Carboxy-S-adenosyl-L-methionine synthase (cmoA), Escherichia coli

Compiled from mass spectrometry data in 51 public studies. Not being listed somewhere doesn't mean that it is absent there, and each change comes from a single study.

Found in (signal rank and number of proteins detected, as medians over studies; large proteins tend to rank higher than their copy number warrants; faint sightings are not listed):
* biofilm  rank 880 of 2400 (1 study)
* cultured cells (Escherichia coli with Escherichia virus T7)  rank 1100 of 2700 (1 study)
* cultured cells  rank 920 of 1900 (45 studies, middle half 680 to 1100)
* cultured cells (Escherichia coli with Escherichia phage hildybeyeler)  rank 1100 of 2400 (1 study)
* cultured cells (Escherichia coli with Piromyces finnis)  rank 1100 of 1600 (1 study)

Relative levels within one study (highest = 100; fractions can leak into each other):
* fractions of cultured cells: membrane vesicles 100, membrane vesicles, gradient fraction 8 98, membrane vesicles, gradient fraction 11 74, membrane vesicles, gradient fraction 7 70, down to membrane vesicles, gradient fraction 3 32

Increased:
* Escherichia coli K-12 cells growing in LB | 45 min outgrowth vs stationary phase (0 min) | 3.7-fold (n=2)
* Escherichia coli K-12 cells growing in LB | 90 min outgrowth vs stationary phase (0 min) | 5-fold (n=2)

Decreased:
* Escherichia coli K-12 MG1655 cells grown in Gutnick minimal medium and nitrogen-starved for 24 h | hfq deletion vs wild type | 1.3-fold (n=3)

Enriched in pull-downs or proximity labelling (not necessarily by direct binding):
* soluble lysate of Escherichia coli on Ni-NTA columns | Resc4 pull-down vs column without bait | quantified only in Resc4 bait (n=2)